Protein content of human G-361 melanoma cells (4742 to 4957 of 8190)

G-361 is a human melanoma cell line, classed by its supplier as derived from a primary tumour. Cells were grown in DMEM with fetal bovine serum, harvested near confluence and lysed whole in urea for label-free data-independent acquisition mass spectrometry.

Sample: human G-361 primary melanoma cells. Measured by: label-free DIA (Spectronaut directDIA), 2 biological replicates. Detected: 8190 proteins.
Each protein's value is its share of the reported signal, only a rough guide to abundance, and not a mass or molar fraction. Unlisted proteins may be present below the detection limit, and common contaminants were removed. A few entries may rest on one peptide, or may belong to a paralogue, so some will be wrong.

Gene name	Description	Amount (ppm)
ANKRD29	Ankyrin repeat domain-containing protein 29	18
MBD1	Methyl-CpG-binding domain protein 1	18
UBQLN4	Ubiquilin-4	18
SPRY4	Protein sprouty homolog 4	18
CFDP1	Craniofacial development protein 1	18
PCCB	Propionyl-CoA carboxylase beta chain, mitochondrial	18
PCLO	Protein piccolo	18
SMARCAL1	SWI/SNF-related matrix-associated actin-dependent regulator of chromatin subfamily A-like protein 1	18
HGH1	Protein HGH1 homolog	18
YIF1B	Protein YIF1B	18
GTPBP3	5-taurinomethyluridine-[tRNA] synthase subunit GTPB3, mitochondrial	18
INIP	SOSS complex subunit C	18
INTS7	Integrator complex subunit 7	18
ZWILCH	Protein zwilch homolog	18
GNPNAT1	Glucosamine 6-phosphate N-acetyltransferase	18
CRBN	Protein cereblon	18
POLR3G	DNA-directed RNA polymerase III subunit RPC7	18
DMAC2	Distal membrane-arm assembly complex protein 2	18
WDR13	WD repeat-containing protein 13	18
SDE2	Splicing regulator SDE2	18
ATG9A	Autophagy-related protein 9A	18
NME7	Nucleoside diphosphate kinase homolog 7	18
UCKL1	Uridine-cytidine kinase-like 1	18
NHERF2	Na(+)/H(+) exchange regulatory cofactor NHE-RF2	18
UBE2C	Ubiquitin-conjugating enzyme E2 C	18
SLC38A10	Solute carrier family 38 member 10	18
CTBS	Di-N-acetylchitobiase	18
NAA30	N-alpha-acetyltransferase 30	18
TUSC2	Tumor suppressor candidate 2	18
SMC6	Structural maintenance of chromosomes protein 6	18
FGD4	FYVE, RhoGEF and PH domain-containing protein 4	18
BLOC1S4	Biogenesis of lysosome-related organelles complex 1 subunit 4	18
SBNO1	Protein strawberry notch homolog 1	18
TMEM135	Transmembrane protein 135	18
VPS72	Vacuolar protein sorting-associated protein 72 homolog	18
LTV1	Protein LTV1 homolog	18
ODR4	Protein odr-4 homolog	18
TMTC3	Protein O-mannosyl-transferase TMTC3	18
VTI1B	Vesicle transport through interaction with t-SNAREs homolog 1B	18
IGSF3	Immunoglobulin superfamily member 3	18
ABCB6	ATP-binding cassette sub-family B member 6	18
PIGS	GPI-anchor transamidase component PIGS	18
ZNF830	Zinc finger protein 830	18
PLEKHB2	Pleckstrin homology domain-containing family B member 2	18
DICER1	Endoribonuclease Dicer	18
PPP2R5A	Serine/threonine-protein phosphatase 2A 56 kDa regulatory subunit alpha isoform	18
C1orf52	UPF0690 protein C1orf52	18
ALDH3A2	Aldehyde dehydrogenase family 3 member A2	18
ZNF609	Zinc finger protein 609	18
RMND1	Required for meiotic nuclear division protein 1 homolog	18
CLDND1	Claudin domain-containing protein 1	18
NME6	Nucleoside diphosphate kinase 6	18
CUL7	Cullin-7	18
ARAP3	Arf-GAP with Rho-GAP domain, ANK repeat and PH domain-containing protein 3	18
LPIN1	Phosphatidate phosphatase LPIN1	18
WASF1	Actin-binding protein WASF1	18
C1orf174	UPF0688 protein C1orf174	18
RNF13	E3 ubiquitin-protein ligase RNF13	18
TMEM120A	Transmembrane protein 120A	18
DPCD	Protein DPCD	17
RBM6	RNA-binding protein 6	17
CHD6	Chromodomain-helicase-DNA-binding protein 6	17
METTL5	rRNA N(6)-adenosine-methyltransferase METTL5	17
ENDOG	Endonuclease G, mitochondrial	17
POLD4	DNA polymerase delta subunit 4	17
GPALPP1	GPALPP motifs-containing protein 1	17
PPT2	Lysosomal thioesterase PPT2	17
UHRF2	E3 ubiquitin-protein ligase UHRF2	17
MZT2B	Mitotic-spindle organizing protein 2B	17
TMEM201	Transmembrane protein 201	17
FNDC3B	Fibronectin type III domain-containing protein 3B	17
TOM1L2	TOM1-like protein 2	17
NRBP2	Nuclear receptor-binding protein 2	17
APAF1	Apoptotic protease-activating factor 1	17
CXADR	Coxsackievirus and adenovirus receptor	17
DPH6	Diphthine--ammonia ligase	17
CEBPE	CCAAT/enhancer-binding protein epsilon	17
ECHDC3	Enoyl-CoA hydratase domain-containing protein 3, mitochondrial	17
CASK	Peripheral plasma membrane protein CASK	17
AFDN	Afadin	17
LGSN	Lengsin	17
SELENOH	Selenoprotein H	17
TRAPPC1	Trafficking protein particle complex subunit 1	17
INTS8	Integrator complex subunit 8	17
SYF2	Pre-mRNA-splicing factor SYF2	17
FER	Tyrosine-protein kinase Fer	17
SLC30A5	Proton-coupled zinc antiporter SLC30A5	17
AFF4	AF4/FMR2 family member 4	17
ZC3H7B	Zinc finger CCCH domain-containing protein 7B	17
ZZEF1	Zinc finger ZZ-type and EF-hand domain-containing protein 1	17
ZNFX1	NFX1-type zinc finger-containing protein 1	17
ABRAXAS2	BRISC complex subunit Abraxas 2	17
DLL3	Delta-like protein 3	17
ZNF330	Zinc finger protein 330	17
MAX	Protein max	17
PAXIP1	PAX-interacting protein 1	17
PGGT1B	Geranylgeranyl transferase type-1 subunit beta	17
ST3GAL6	Type 2 lactosamine alpha-2,3-sialyltransferase	17
CGREF1	Cell growth regulator with EF hand domain protein 1	17
KATNA1	Katanin p60 ATPase-containing subunit A1	17
GTF3C6	General transcription factor 3C polypeptide 6	17
TMEM259	Membralin	17
STEEP1	STING ER exit protein	17
CYP51A1	Lanosterol 14-alpha demethylase	17
UBE2T	Ubiquitin-conjugating enzyme E2 T	17
GNB1L	Guanine nucleotide-binding protein subunit beta-like protein 1	17
DTX3L	E3 ubiquitin-protein ligase DTX3L	17
DDAH1	N(G),N(G)-dimethylarginine dimethylaminohydrolase 1	17
TECPR1	Tectonin beta-propeller repeat-containing protein 1	17
DOCK4	Dedicator of cytokinesis protein 4	17
NF2	Merlin	17
MBLAC2	Acyl-coenzyme A thioesterase MBLAC2	17
HMBOX1	Homeobox-containing protein 1	17
MED14	Mediator of RNA polymerase II transcription subunit 14	17
DIMT1	Dimethyladenosine transferase	17
APTX	Aprataxin	17
TRIAP1	TP53-regulated inhibitor of apoptosis 1	17
IFRD1	Interferon-related developmental regulator 1	17
SSH3	Protein phosphatase Slingshot homolog 3	17
PEX5	Peroxisomal targeting signal 1 receptor	17
BTAF1	TATA-binding protein-associated factor 172	17
ELOVL1	Very long chain fatty acid elongase 1	17
OSBPL2	Oxysterol-binding protein-related protein 2	17
TIMP3	Metalloproteinase inhibitor 3	17
PIP5K1A	Phosphatidylinositol 4-phosphate 5-kinase type-1 alpha	17
EP300	Histone acetyltransferase p300	17
ATP11A	Phospholipid-transporting ATPase IH	17
APOLD1	Apolipoprotein L domain-containing protein 1	17
DDX19B	ATP-dependent RNA helicase DDX19B	17
MKLN1	Muskelin	17
MCU	Calcium uniporter protein, mitochondrial	17
FANCD2	Fanconi anemia group D2 protein	17
TEX30	Testis-expressed protein 30	17
POMGNT1	Protein O-linked-mannose beta-1,2-N-acetylglucosaminyltransferase 1	17
MGST2	Microsomal glutathione S-transferase 2	17
LYRM2	LYR motif-containing protein 2	17
LGALS8	Galectin-8	17
SLC9A6	Sodium/hydrogen exchanger 6	17
FAM178B	Protein FAM178B	17
RNGTT	mRNA-capping enzyme	17
TRIT1	tRNA dimethylallyltransferase	17
GINM1	Glycoprotein integral membrane protein 1	17
PCTP	Phosphatidylcholine transfer protein	17
MALT1	Mucosa-associated lymphoid tissue lymphoma translocation protein 1	17
ATG2A	Autophagy-related protein 2 homolog A	17
HERC5	E3 ISG15--protein ligase HERC5	17
NR2C2AP	Nuclear receptor 2C2-associated protein	17
INTS2	Integrator complex subunit 2	17
INPP4A	Inositol polyphosphate-4-phosphatase type I A	17
UBIAD1	UbiA prenyltransferase domain-containing protein 1	17
ABAT	4-aminobutyrate aminotransferase, mitochondrial	17
C2CD5	C2 domain-containing protein 5	17
DCT	L-dopachrome tautomerase	17
ZMAT2	Zinc finger matrin-type protein 2	17
STAG1	Cohesin subunit SA-1	17
NOL12	Nucleolar protein 12	17
PDCL	Phosducin-like protein	16
NSMCE1	Non-structural maintenance of chromosomes element 1 homolog	16
EXOG	Nuclease EXOG, mitochondrial	16
ANAPC4	Anaphase-promoting complex subunit 4	16
PRKACB	cAMP-dependent protein kinase catalytic subunit beta	16
PIGU	GPI-anchor transamidase component PIGU	16
TANGO6	Transport and Golgi organization protein 6 homolog	16
TXLNG	Gamma-taxilin	16
UBP1	Upstream-binding protein 1	16
MET	Hepatocyte growth factor receptor	16
CLPTM1L	Lipid scramblase CLPTM1L	16
RIC8B	Chaperone Ric-8B	16
MIA	Melanoma-derived growth regulatory protein	16
QNG1	Queuosine 5'-phosphate N-glycosylase/hydrolase	16
KIDINS220	Kinase D-interacting substrate of 220 kDa	16
MAGEA3	Melanoma-associated antigen 3	16
KIF3A	Kinesin-like protein KIF3A	16
NUDT11	Diphosphoinositol polyphosphate phosphohydrolase 3-beta	16
FPGT	Fucose-1-phosphate guanylyltransferase	16
TPPP3	Tubulin polymerization-promoting protein family member 3	16
PTPRJ	Receptor-type tyrosine-protein phosphatase eta	16
CCDC91	Coiled-coil domain-containing protein 91	16
ECSIT	Evolutionarily conserved signaling intermediate in Toll pathway, mitochondrial	16
RPAIN	RPA-interacting protein	16
HNMT	Histamine N-methyltransferase	16
CDK16	Cyclin-dependent kinase 16	16
TLE3	Transducin-like enhancer protein 3	16
DAG1	Dystroglycan 1	16
ENAH	Protein enabled homolog	16
LEPROT	Leptin receptor gene-related protein	16
GTF2E2	Transcription initiation factor IIE subunit beta	16
MUL1	Mitochondrial ubiquitin ligase activator of NFKB 1	16
SLC35B4	Nucleotide sugar transporter SLC35B4	16
SMPD4	Sphingomyelin phosphodiesterase 4	16
WDR45B	WD repeat domain phosphoinositide-interacting protein 3	16
TOR1A	Torsin-1A	16
COL4A1	Collagen alpha-1(IV) chain	16
MGAT1	Alpha-1,3-mannosyl-glycoprotein 2-beta-N-acetylglucosaminyltransferase	16
LONP2	Lon protease homolog 2, peroxisomal	16
NBDY	Negative regulator of P-body association	16
CDH1	Cadherin-1	16
ZNF610	Zinc finger protein 610	16
CFAP298	Cilia- and flagella-associated protein 298	16
ANKH	Mineralization regulator ANKH	16
MTPAP	Poly(A) RNA polymerase, mitochondrial	16
SELENON	Selenoprotein N	16
TCF20	Transcription factor 20	16
DHFR	Dihydrofolate reductase	16
TRIM71	E3 ubiquitin-protein ligase TRIM71	16
MRM3	rRNA methyltransferase 3, mitochondrial	16
ITPK1	Inositol-tetrakisphosphate 1-kinase	16
SIRT2	NAD-dependent protein deacetylase sirtuin-2	16
MYD88	Myeloid differentiation primary response protein MyD88	16
POM121	Nuclear envelope pore membrane protein POM 121	16
DYNC2I1	Cytoplasmic dynein 2 intermediate chain 1	16
CD55	Complement decay-accelerating factor	16
VPS26C	Vacuolar protein sorting-associated protein 26C	16
RABGEF1	Rab5 GDP/GTP exchange factor	16
INPP5F	Phosphatidylinositide phosphatase SAC2	16
FAM3A	Protein FAM3A	16